Homo sapiens ZNF625 Zinc finger protein 625

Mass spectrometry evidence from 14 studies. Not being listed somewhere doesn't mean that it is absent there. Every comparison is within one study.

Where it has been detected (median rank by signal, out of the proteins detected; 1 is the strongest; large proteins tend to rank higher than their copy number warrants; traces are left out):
- 2-cell embryo: #2000 of 6100 (1 study)
- blastocyst: #2000 of 5800 (1 study)
- hESC-derived organoids: #2700 of 7200 (1 study)
- germinal vesicle oocytes: #3000 of 6000 (1 study)
- foreskin fibroblasts: #4300 of 8800 (1 study)
- trophectoderm-like cells: #5100 of 8600 (1 study)
- embryoid bodies: #5600 of 8900 (1 study)
- SEM cells: #5400 of 8100 (1 study)
- 1321N1 cells: #6300 of 11000 (1 study)
- induced pluripotent stem cells: #5700 of 8700 (2 studies, 5300 to 6000)
- KCNR cells: #5800 of 8700 (1 study)
- SH-SY5Y cells: #5900 of 8700 (1 study)
- embryonic stem cells: #5900 of 8900 (1 study)
- MAST109 cells: #5900 of 8700 (1 study)
- PC-3 cells: #6200 of 9000 (1 study)
- iPSC-derived cardiomyocytes: #7400 of 11000 (1 study)

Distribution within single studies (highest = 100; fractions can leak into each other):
- foreskin fibroblasts 100, embryoid bodies 54, embryonic stem cells 41

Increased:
- human induced pluripotent stem cells 201B7 vs human dermal fibroblasts HDF1388 in culture | iPSC 201B7 vs parental dermal fibroblasts | quantified only in iPSC (n=3)
- human SEM B-cell acute lymphoblastic leukemia cells carrying an auxin-inducible degron on CTCF | CTCF degradation by IAA (24 h) vs untreated | 1.3× (n=3)

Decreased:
- embryoid bodies differentiated from human H9 embryonic stem cells vs human H9 embryonic stem cells | embryoid body differentiation vs undifferentiated stem cells | 1.5× (n=3)
- human induced pluripotent stem cells differentiated into keratinocytes in culture | day 17 of differentiation vs day 0 | 3.7× (n=5)
- human KOLF2.1J iPSCs differentiated into neurons in culture | day 3 of neuronal differentiation vs undifferentiated iPSCs | 2.4× (n=5)
- human KOLF2.1J iPSCs differentiated into neurons in culture | day 7 of neuronal differentiation vs undifferentiated iPSCs | quantified only in day 0 (n=5)
- human KOLF2.1J iPSCs differentiated into neurons in culture | day 10 of neuronal differentiation vs undifferentiated iPSCs | quantified only in day 0 (n=5)
- human KOLF2.1J iPSCs differentiated into neurons in culture | day 14 of neuronal differentiation vs undifferentiated iPSCs | quantified only in day 0 (n=5)

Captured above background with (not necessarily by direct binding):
- streptavidin pull-downs from sucrose-gradient fractions of human cells expressing MyrPalm-BirA* vs streptavidin pull-downs from sucrose-gradient fractions of human cells expressing BirA* | MyrPalm-BirA* with biotin vs non-targeted BirA* | quantified only in MyrPalm plus biotin (n=2)

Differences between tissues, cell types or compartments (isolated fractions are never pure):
- Homo sapiens | foreskin fibroblasts vs HS980 embryonic stem cells | 2.4× higher (n=3)